Proteome of Proteus mirabilis HI4320 cells grown in fresh KBM cell culture medium (rows 1–236 of 1653)

Proteus mirabilis is a Gram-negative gut and urinary tract bacterium that can damage intestinal epithelial cells, largely through its secreted hemolysin HpmA. Here the reference strain HI4320 was inoculated into fresh KBM, an epithelial cell culture medium, and grown for 5 hours without shaking at 37 °C and 5% CO2. The bacterial cells were then washed and lysed to profile their proteins. This medium-only culture serves as the baseline against which bacteria grown in medium conditioned by Candida albicans were compared.

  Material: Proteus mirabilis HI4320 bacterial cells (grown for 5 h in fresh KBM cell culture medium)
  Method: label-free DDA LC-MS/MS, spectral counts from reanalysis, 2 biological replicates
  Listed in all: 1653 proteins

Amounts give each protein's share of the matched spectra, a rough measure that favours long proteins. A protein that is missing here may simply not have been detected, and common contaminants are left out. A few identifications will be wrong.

| Gene name | Protein id | Protein | Share (ppm) |
| --- | --- | --- | --- |
| gapA | A0A1Z1SV71 | Glyceraldehyde-3-phosphate dehydrogenase | 22000 |
| rpsA | A0A1Z1SXN8 | 30S ribosomal protein S1 | 22000 |
| tufB_2 | A0A1Z1SPV3 | Elongation factor Tu | 20000 |
| fusA | A0A1Z1SSA2 | Elongation factor G | 17000 |
| A0A1J0CL75 | A0A1J0CL75 | Outer membrane porin F | 15000 |
| tsf | A0A1Z1STA7 | Elongation factor Ts | 14000 |
| pflB | A0AAJ0Y5X9 | Formate acetyltransferase | 12000 |
| rplL | A0A1Z1SQS8 | Large ribosomal subunit protein bL12 | 10000 |
| ompA | A0A379FGF5 | Outer membrane protein A | 9000 |
| rplA | A0A1Z1SRZ3 | Large ribosomal subunit protein uL1 | 8900 |
| dnaK | A0AAJ4RKB5 | Chaperone protein DnaK | 8600 |
| pgk | A0A1Z1T037 | Phosphoglycerate kinase | 8400 |
| aceE | A0AAJ4V0W8 | Pyruvate dehydrogenase E1 component | 8000 |
| rplE | A0AAJ3Y3A8 | Large ribosomal subunit protein uL5 | 8000 |
| eno | A0AAJ1DDR0 | Enolase | 7800 |
| tig | A0AAJ0Y7U2 | Trigger factor | 7800 |
| atpD | A0A1Z1SR14 | ATP synthase subunit beta | 7800 |
| rpoB | A0A7D5W6K4 | DNA-directed RNA polymerase subunit beta | 7400 |
| rpsB | A0A1Z1SRZ5 | Small ribosomal subunit protein uS2 | 6900 |
| groL | A0AAJ4RHI7 | Chaperonin GroEL | 6600 |
| pykF | A0A1Z1SVZ9 | Pyruvate kinase | 6400 |
| rpoC | A0A1Z1SRY2 | DNA-directed RNA polymerase subunit beta' | 6000 |
| guaB | A0A1Z1SVG2 | Inosine-5'-monophosphate dehydrogenase | 5900 |
| arnA | A0AAJ0Y725 | Bifunctional polymyxin resistance protein ArnA | 5800 |
| rpoA | A0A1Z1SQ19 | DNA-directed RNA polymerase subunit alpha | 5700 |
| guaA | A0A1Z1SUT7 | GMP synthase [glutamine-hydrolyzing] | 5600 |
| rpsH | A0A254P5Q0 | Small ribosomal subunit protein uS8 | 5500 |
| atpA | A0A1Z1SR85 | ATP synthase subunit alpha | 5400 |
| rplI | A0A1Z1SQ72 | Large ribosomal subunit protein bL9 | 5000 |
| adhE | A0A1Z1SVS2 | Aldehyde-alcohol dehydrogenase | 4900 |
| rplD | A0AAJ0SPM7 | Large ribosomal subunit protein uL4 | 4700 |
| ptsI | A0A379GG25 | Phosphoenolpyruvate-protein phosphotransferase | 4600 |
| carB | A0AAN3YQV2 | Carbamoyl phosphate synthase large chain | 4600 |
| rpsE | A0AAJ0YDS5 | Small ribosomal subunit protein uS5 | 4500 |
| infB | A0AAJ4UZW9 | Translation initiation factor IF-2 | 4400 |
| rpsG | A0A0J1CBX9 | Small ribosomal subunit protein uS7 | 4300 |
| pfkA | A0A1Z1SR25 | ATP-dependent 6-phosphofructokinase | 4300 |
| rplX | A0AAJ0SP89 | Large ribosomal subunit protein uL24 | 4200 |
| rplB | A0AAJ4CKU8 | Large ribosomal subunit protein uL2 | 4200 |
| rplF | A0A1Z1SQH5 | Large ribosomal subunit protein uL6 | 4100 |
| crr | A0ABD5LUY1 | PTS system glucose-specific EIIA component | 4000 |
| asnC_1 | A0A1Z1SY20 | Asparagine--tRNA ligase | 4000 |
| tkt | A0A1Z1SYC3 | Transketolase | 3900 |
| rplC | A0A1Z1SQV7 | Large ribosomal subunit protein uL3 | 3700 |
| asnA | A0A1Z1SR97 | Aspartate--ammonia ligase | 3700 |
| rpsF | A0A1Z1SNY1 | Small ribosomal subunit protein bS6 | 3600 |
| rpsD | A0A0J1CAX8 | Small ribosomal subunit protein uS4 | 3600 |
| ilvC | A0ABD5LUS3 | Ketol-acid reductoisomerase (NADP(+)) | 3600 |
| lpdA | A0AAJ4V0W5 | Dihydrolipoyl dehydrogenase | 3500 |
| fbaA | A0A1Z1SZH5 | Fructose-bisphosphate aldolase | 3400 |
| AM402_09855 | A0AAJ1DGQ8 | Flagellin | 3400 |
| gpmA | A0AAJ0YAC6 | 2,3-bisphosphoglycerate-dependent phosphoglycerate mutase | 3100 |
| upp | A0A1Z1SU58 | Uracil phosphoribosyltransferase | 3100 |
| yiaY | A0A1Z1SWZ2 | L-threonine dehydrogenase | 3100 |
| pta_1 | A0A379GFZ4 | Phosphate acetyltransferase | 3000 |
| htpG | A0AAJ0YCM7 | Chaperone protein HtpG | 2900 |
| rplW | A0AAN3YY74 | Large ribosomal subunit protein uL23 | 2900 |
| aspA | A0A1Z1SRG3 | Aspartate ammonia-lyase | 2800 |
| pyrB | A0AAJ3Y3T8 | Aspartate carbamoyltransferase | 2800 |
| ackA | A0A1Z1SUS8 | Acetate kinase | 2800 |
| tpiA | A0A1Z1SPE5 | Triosephosphate isomerase | 2800 |
| rpmA | A0A1Z1SNX5 | Large ribosomal subunit protein bL27 | 2800 |
| pyrC | A0AAJ0YDE6 | Dihydroorotase | 2800 |
| ahpC_1 | A0A1Z1T095 | Thioredoxin peroxidase | 2800 |
| groES | A0AAN1BZE0 | Co-chaperonin GroES | 2800 |
| rplM | A0AAJ4CLG1 | Large ribosomal subunit protein uL13 | 2700 |
| ppc | A0A1Z1SPC8 | Phosphoenolpyruvate carboxylase | 2600 |
| valS | A0AAJ0YF74 | Valine--tRNA ligase | 2600 |
| pnp | A0A1Z1SNU1 | Polyribonucleotide nucleotidyltransferase | 2600 |
| pheT | A0AAJ3Y2C6 | Phenylalanine--tRNA ligase beta subunit | 2500 |
| talB | A0A1Z1SZR0 | Transaldolase | 2500 |
| purL | A0AAJ0Y8V2 | Phosphoribosylformylglycinamidine synthase | 2500 |
| leuS | A0A1Z1SYY6 | Leucine--tRNA ligase | 2500 |
| gnd | A0A367D0H1 | 6-phosphogluconate dehydrogenase, decarboxylating | 2500 |
| glyA | A0AAJ4CMJ9 | Serine hydroxymethyltransferase | 2500 |
| nusA | A0A1Z1SNW4 | Transcription termination/antitermination protein NusA | 2500 |
| rpsM | A0AAJ1DG74 | Small ribosomal subunit protein uS13 | 2500 |
| prsA | A0A379GIT4 | Ribose-phosphate pyrophosphokinase | 2500 |
| iscS | A0A1Z1STY6 | Cysteine desulfurase IscS | 2500 |
| gdhA | A0A2X2C1B5 | Glutamate dehydrogenase | 2500 |
| gltB | A0AAN3YRT7 | Glutamate synthase | 2400 |
| alaS | A0AAJ0Y7Q1 | Alanine--tRNA ligase | 2400 |
| rho | A0A1Z1SQD4 | Transcription termination factor Rho | 2400 |
| rpsI | A0A205JGR8 | Small ribosomal subunit protein uS9 | 2400 |
| ugd | D9YZ40 | UDP-glucose 6-dehydrogenase | 2400 |
| aspS | A0A1Z1SWU9 | Aspartate--tRNA ligase | 2300 |
| rpsP | A0A0J1CGW0 | Small ribosomal subunit protein bS16 | 2300 |
| AM402_06205 | A0AAJ0Y844 | PTS system glucose-specific EIICB component | 2300 |
| fdnG | A0AAJ0YEA4 | Formate dehydrogenase-N subunit alpha | 2300 |
| bipA | A0AAN1BYY9 | Large ribosomal subunit assembly factor BipA | 2300 |
| clpB | A0AAJ4UYU8 | Chaperone protein ClpB | 2300 |
| rplJ | A0A1Z1SRH1 | Large ribosomal subunit protein uL10 | 2300 |
| deaD | A0A1Z1SQE7 | ATP-dependent RNA helicase DeaD | 2200 |
| rplS | A0A1Z1SXV7 | Large ribosomal subunit protein bL19 | 2200 |
| rplN | A0A0J1CB13 | Large ribosomal subunit protein uL14 | 2200 |
| acnB | A0AAJ4RI59 | Aconitate hydratase B | 2200 |
| icd | A0AAJ0SNH1 | Isocitrate dehydrogenase | 2200 |
| rplY | A0A1Z1SWA8 | Large ribosomal subunit protein bL25 | 2200 |
| rpsJ | A0A254P821 | Small ribosomal subunit protein uS10 | 2100 |
| frdA | A0AAN3YQD5 | Fumarate reductase flavoprotein subunit | 2100 |
| thrS | A0A379FF79 | Threonine--tRNA ligase | 2100 |
| accC | A0A7D5W7V2 | Biotin carboxylase | 2100 |
| uspA | A0A1Z1SQN6 | Universal stress protein | 2100 |
| serS | A0A1Z1SWV6 | Serine--tRNA ligase | 2000 |
| rpsK | A0A0J1CB26 | Small ribosomal subunit protein uS11 | 2000 |
| proS | A0AAJ1DFS1 | Proline--tRNA ligase | 2000 |
| rpsC | A0AAJ0WJ23 | Small ribosomal subunit protein uS3 | 2000 |
| ydgA | A0A1Z1SW05 | Bacterial protein of uncharacterized function (DUF945) | 2000 |
| hslU | A0AAJ0YBF0 | ATP-dependent protease ATPase subunit HslU | 2000 |
| hupB | A0A1Z1T054 | DNA-binding protein HU-beta | 2000 |
| AM402_17175 | A0AAJ3Y111 | Cytosol non-specific dipeptidase | 2000 |
| lysS | A0AAJ4CKV8 | Lysine--tRNA ligase | 1900 |
| ileS | A0AAN4CB33 | Isoleucine--tRNA ligase | 1900 |
| rplK | A0A1Z1SRA7 | Large ribosomal subunit protein uL11 | 1900 |
| rplQ | A0A379GCN9 | 50S ribosomal protein L17 | 1900 |
| secA | A0AAJ0Y7D7 | Protein translocase subunit SecA | 1900 |
| rplP | A0A1Z1SQB7 | Large ribosomal subunit protein uL16 | 1900 |
| sucA | A0AAJ0SIU8 | 2-oxoglutarate dehydrogenase E1 component | 1800 |
| glyS | A0A7D5W353 | Glycine--tRNA ligase beta subunit | 1800 |
| rpsR | A0A0J1CAR9 | Small ribosomal subunit protein bS18 | 1800 |
| rplV_1 | A0A2X2CY28 | 50S ribosomal protein L22 | 1800 |
| oppA | A0AAJ4CN67 | Periplasmic oligopeptide-binding protein OppA | 1800 |
| lon | A0AAJ3Y118 | Lon protease | 1700 |
| pyrG | A0A1Z1SYJ1 | CTP synthase | 1700 |
| rpsS | A0AAJ4RF73 | Small ribosomal subunit protein uS19 | 1700 |
| traE | A0A218N488 | DNA topoisomerase | 1700 |
| ptsH | A0AAJ3Y328 | Phosphocarrier protein HPr | 1700 |
| ettA | A0A1Z1T061 | Energy-dependent translational throttle protein EttA | 1700 |
| bamA | A0AAJ0YC42 | Outer membrane protein assembly factor BamA | 1700 |
| AM402_18885 | A0AAJ0Y7Q6 | Periplasmic chaperone PpiD | 1700 |
| sspA | A0A1Z1T099 | Stringent starvation protein A | 1700 |
| fabI | A0AAJ3Y534 | Enoyl-[acyl-carrier-protein] reductase | 1700 |
| adk | A0A1Z1SU03 | Adenylate kinase | 1600 |
| fumC | A0AAJ3Y470 | Fumarate hydratase class II | 1600 |
| pta_2 | A0A379GFZ2 | Phosphate acetyltransferase | 1600 |
| suhB | A0A2X1X0T3 | Inositol-1-monophosphatase | 1600 |
| rplU | A0A1Z1SNV1 | Large ribosomal subunit protein bL21 | 1600 |
| crp | A0A0F6UZM1 | Catabolite activator protein | 1600 |
| pepA | A0A1Z1SZL3 | Probable cytosol aminopeptidase | 1600 |
| infC | A0AAJ4RL92 | Translation initiation factor IF-3 | 1600 |
| nrdA | A0AAJ3Y4F7 | Ribonucleoside-diphosphate reductase | 1600 |
| tyrS | A0AAJ0YDN0 | Tyrosine--tRNA ligase | 1600 |
| fkpA | A0A1Z1SQM9 | Peptidyl-prolyl cis-trans isomerase | 1500 |
| thrC | A0A1Z1T057 | Threonine synthase | 1500 |
| potD | A0A1Z1SS27 | Putrescine-binding periplasmic protein | 1500 |
| gyrA | A0A7D5W541 | DNA gyrase subunit A | 1500 |
| pgi | A0AAN3YYW5 | Glucose-6-phosphate isomerase | 1500 |
| accA_1 | A0A1Z1SSQ4 | Acetyl-coenzyme A carboxylase carboxyl transferase subunit alpha | 1500 |
| AM402_19715 | A0AAJ4CL82 | Do family serine endopeptidase | 1500 |
| AM402_15090 | A0AAJ0Y600 | Aminopeptidase N | 1500 |
| nuoG | A0A379GG13 | NADH-quinone oxidoreductase | 1500 |
| fabB | A0AAJ4RJ92 | 3-oxoacyl-[acyl-carrier-protein] synthase 1 | 1500 |
| atpG | A0A1Z1SQJ1 | ATP synthase gamma chain | 1500 |
| AM402_08595 | A0AAJ4RGL2 | Aminopeptidase PepB | 1500 |
| gltX | A0A379GGX6 | Glutamate--tRNA ligase | 1400 |
| clpX | A0AAJ0Y8R0 | ATP-dependent Clp protease ATP-binding subunit ClpX | 1400 |
| serC | A0AAJ3Y2S9 | Phosphoserine aminotransferase | 1400 |
| AM402_06100 | A0AAJ0Y925 | Protease 3 | 1400 |
| wecC | A0AAJ4UZA1 | UDP-N-acetyl-D-mannosamine dehydrogenase | 1400 |
| AM402_19220 | A0AAJ3Y1H0 | 2',3'-cyclic-nucleotide 2'-phosphodiesterase/3'-nucleotidase | 1400 |
| glnS | A0A2X2BPT6 | Glutamine--tRNA ligase | 1400 |
| tuf | A0A7D5W4W9 | Elongation factor Tu | 1400 |
| hupA | A0A0J1FEQ6 | DNA-binding protein | 1400 |
| bcp | A0A379GGW2 | thioredoxin-dependent peroxiredoxin | 1400 |
| ftsZ | A0A1Z1SSP2 | Cell division protein FtsZ | 1400 |
| carA | A0AAN3YTE4 | Carbamoyl phosphate synthase small chain | 1400 |
| pheS | A0A1Z1SXI8 | Phenylalanine--tRNA ligase alpha subunit | 1400 |
| rplT | A0A1Z1SVP0 | Large ribosomal subunit protein bL20 | 1400 |
| purA | A0AAJ4RFD7 | Adenylosuccinate synthetase | 1400 |
| frr | A0A1Z1SS02 | Ribosome-recycling factor | 1300 |
| dps | A0A1Z1SY80 | DNA starvation/stationary phase protection protein | 1300 |
| AM402_11210 | A0AAJ4CNH3 | Phosphoenolpyruvate synthase | 1300 |
| arcA | A0A1Z1SZ11 | Aerobic respiration control protein ArcA | 1300 |
| ushA | A0A1Z1SSG4 | Bifunctional UDP-sugar hydrolase/5'-nucleotidase | 1300 |
| sfcA | A0A1Z1SX20 | NAD-dependent malic enzyme | 1300 |
| purH | A0AAJ0YA59 | Bifunctional purine biosynthesis protein PurH | 1300 |
| ilvE | A0A1Z1SQ04 | Branched-chain-amino-acid aminotransferase | 1300 |
| aceF | A0AAJ4V0W6 | Acetyltransferase component of pyruvate dehydrogenase complex | 1300 |
| ppa | A0A1Z1SNY3 | Inorganic pyrophosphatase | 1300 |
| add | A0A379GJ95 | Adenosine deaminase | 1300 |
| katA | P42321 | Catalase | 1200 |
| rpsQ | A0A1Z1SP86 | Small ribosomal subunit protein uS17 | 1200 |
| rpmD | A0A2X1X510 | Large ribosomal subunit protein uL30 | 1200 |
| secD | A0AAJ4RKE2 | Protein translocase subunit SecD | 1200 |
| thrA | A0AAJ3Y0D7 | Bifunctional aspartokinase/homoserine dehydrogenase | 1200 |
| rpsN | A0AAJ0YBE8 | Small ribosomal subunit protein uS14 | 1200 |
| zwf | A0A2X2DKS9 | Glucose-6-phosphate 1-dehydrogenase | 1200 |
| rpmC | A0A0J1CAZ0 | Large ribosomal subunit protein uL29 | 1200 |
| mukB | A0AAN3YS08 | Chromosome partition protein MukB | 1200 |
| AM402_21350 | A0AAN3YYA6 | Plasmid stability/partitioning protein | 1200 |
| iaaH | A0A1Z1SZU9 | Amidohydrolase | 1200 |
| argS | A0AAN3YVE0 | Arginine--tRNA ligase | 1200 |
| fabF | A0A1Z1SXU0 | 3-oxoacyl-[acyl-carrier-protein] synthase 2 | 1200 |
| rplO | A0A0J1CB78 | Large ribosomal subunit protein uL15 | 1200 |
| gyrB_2 | A0A2X2C3L8 | DNA gyrase subunit B | 1100 |
| PM64421b_00015 | A0A218N490 | H-NS histone family protein | 1100 |
| AM402_15115 | A0AAJ4CMD4 | Aminotransferase | 1100 |
| rapA | A0AAJ4CKB9 | RNA polymerase-associated protein RapA | 1100 |
| rpoD | A0AAJ0Y9F4 | RNA polymerase sigma factor RpoD | 1100 |
| metK | A0A379GEP5 | S-adenosylmethionine synthase | 1100 |
| ppiB | A0A1Z1STR9 | Peptidyl-prolyl cis-trans isomerase | 1100 |
| gldA_1 | A0A1Z1SZC5 | Glycerol dehydrogenase | 1100 |
| mdh | A0AAJ3XZS9 | Malate dehydrogenase | 1100 |
| speA | A0AAJ0Y6T1 | Biosynthetic arginine decarboxylase | 1100 |
| pyrD | A0A379FGE3 | Dihydroorotate dehydrogenase (quinone) | 1100 |
| clpP | A0A0J1CH01 | ATP-dependent Clp protease proteolytic subunit | 1100 |
| rplV | A0A379GE14 | 50S ribosomal protein L22 | 1100 |
| HZ283_17770 | A0A7D5W6N7 | Aminotransferase | 1100 |
| AM402_16140 | A0AAJ4CM16 | Cytochrome bd-I ubiquinol oxidase subunit I | 1100 |
| glmM | A0AAJ0SK40 | Phosphoglucosamine mutase | 1100 |
| hisS | A0A1Z1SV09 | Histidine--tRNA ligase | 1100 |
| rpmE | A0ABD5LYJ1 | Large ribosomal subunit protein bL31 | 1100 |
| slyD | A0A1Z1SS94 | Peptidyl-prolyl cis-trans isomerase | 1100 |
| nuoC | A0A7D5W2B1 | NADH-quinone oxidoreductase subunit C/D | 1000 |
| atpF | A0A1Z1SQ11 | ATP synthase subunit b | 1000 |
| pepT | A0A1Z1SYN9 | Peptidase T | 1000 |
| hflB | A0AAN1ETK1 | ATP-dependent zinc metalloprotease FtsH | 1000 |
| AM402_03190 | A0AAJ0Y676 | RNA-binding transcriptional accessory protein | 1000 |
| ilvD | A0AAJ0YCU6 | Dihydroxy-acid dehydratase | 1000 |
| grcA | A0A2X2BL74 | Autonomous glycyl radical cofactor | 1000 |
| recA | P11406 | Protein RecA | 1000 |
| grxA | A0A1Z1SWX7 | Glutaredoxin 1 | 1000 |
| AM402_09420 | A0AAN1C171 | Dimethyl sulfoxide reductase subunit A | 1000 |
| lepA | A0A1Z1SUM1 | Elongation factor 4 | 1000 |
| ndk | A0A379GFQ2 | Nucleoside diphosphate kinase | 1000 |
| metG | A0AAN3YTH6 | Methionine--tRNA ligase | 1000 |
| PW210_000230 | A0AAN3YQJ5 | Aldehyde ferredoxin oxidoreductase | 1000 |
| purB | A0AAN3YWU4 | Adenylosuccinate lyase | 1000 |
| ansB | A0A1Z1SYM2 | asparaginase | 1000 |
| pyrI | A0A1Z1SZM3 | Aspartate carbamoyltransferase regulatory chain | 1000 |
| A0A2X2DN06 | A0A2X2DN06 | Chaperone protein Skp | 1000 |
| rne | A0AAN3YVV2 | Ribonuclease E | 1000 |
| nqrF | A0A1Z1SZB0 | Na(+)-translocating NADH-quinone reductase subunit F | 990 |
| glnA | A0A1Z1SS43 | Glutamine synthetase | 980 |
| rlmB_3 | A0A379FI10 | Putative methyltransferase | 970 |
| A0A1L5JQC6 | A0A1L5JQC6 | Putative GTPases, GTP1/OBG family | 970 |

Values are each protein's share of all spectral counts in the sample, not absolute amounts. Translation elongation factors, ribosomal proteins and glycolytic enzymes such as glyceraldehyde-3-phosphate dehydrogenase, phosphoglycerate kinase and enolase rank highest, as expected for growing bacteria. Fermentative enzymes such as formate acetyltransferase (PflB) and the aldehyde-alcohol dehydrogenase AdhE are also prominent, in line with growth in unshaken culture. ArnA, which helps supply the aminoarabinose added to lipid A that underlies the species' intrinsic polymyxin resistance, is abundant, as are outer membrane porins and flagellin.